## Uncharacterized protein YgfM (ygfM), Escherichia coli

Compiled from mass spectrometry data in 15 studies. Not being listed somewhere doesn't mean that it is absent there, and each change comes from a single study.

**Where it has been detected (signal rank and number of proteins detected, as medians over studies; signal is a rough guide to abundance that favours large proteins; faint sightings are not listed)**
biofilm — #1300 of 2100 (2 studies, 1100 to 1600)
cultured cells — #1300 of 2000 (7 studies, 430 to 1900)

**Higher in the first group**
Escherichia coli clinical strain MS14387 cells; human serum vs RPMI medium, 2 h: 2.4-fold (n=6)
Escherichia coli BW25113 cells grown anaerobically in LB with nitrate; tusA deletion vs wild type: quantified only in ΔtusA (n=3)
Escherichia coli ATCC 25922 cells grown in LB to early stationary phase; corramycin (0.125x MIC) vs DMSO: 2.3-fold (n=4)

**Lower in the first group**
Escherichia coli K-12 cells adhered for 3 h to hyaluronic acid hydrogels; soft HA gel (44 Pa) vs stiffer HA gel (2 kPa): 2.7-fold (n=3)
Escherichia coli W3110 Δrha cells carrying a rhamnose-inducible expression vector, grown in LB; periplasmic hGH production (Hbp signal peptide) vs empty vector: 3.2-fold (n=3)
Escherichia coli BW25113 cells grown anaerobically in LB with nitrate; 2,2'-dipyridyl (iron chelation) vs no chelator, in tusA deletion: quantified only in ΔtusA (n=3)
Escherichia coli BLR(DE3) cells grown in Luria Bertani broth; stationary phase (22 h) vs exponential phase (3 h): 19-fold (n=5)
Escherichia coli K-12 MG1655 cells in late stationary phase LB culture; tsp deletion vs wild type: 1.9-fold (n=3)

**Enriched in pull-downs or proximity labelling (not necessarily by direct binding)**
probe-labelled Escherichia coli K-12 cells, avidin pull-down; probe A-PM-P2 50 µM vs DMSO: 3.1-fold (n=4)
soluble lysate of Escherichia coli on Ni-NTA columns; Resc4 pull-down vs column without bait: quantified only in Resc4 bait (n=2)